**HNRNPDL, Heterogeneous nuclear ribonucleoprotein D like, Canis lupus**

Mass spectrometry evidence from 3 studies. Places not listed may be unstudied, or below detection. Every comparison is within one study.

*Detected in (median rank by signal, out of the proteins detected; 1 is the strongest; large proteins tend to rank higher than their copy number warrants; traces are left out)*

* endothelial colony-forming cells: no. 220 of 7200 (1 study)
* MDCK cells (Canis lupus familiaris with Influenza A virus): no. 480 of 1300 (1 study)
* SI-6 cells (Canis lupus familiaris with Influenza A virus): no. 510 of 1300 (1 study)

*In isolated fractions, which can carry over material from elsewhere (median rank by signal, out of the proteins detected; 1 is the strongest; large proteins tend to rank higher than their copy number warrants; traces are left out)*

* jejunum, mucus: no. 700 of 3500 (1 study)
* ileum, mucus: no. 790 of 3100 (1 study)
* distal colon, mucus: no. 920 of 3600 (1 study)
* duodenum, mucus: no. 930 of 3300 (1 study)

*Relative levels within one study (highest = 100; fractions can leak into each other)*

* jejunum mucus 100, ileum mucus 86, duodenum mucus 63, distal colon mucus 44, down to cecum mucus 2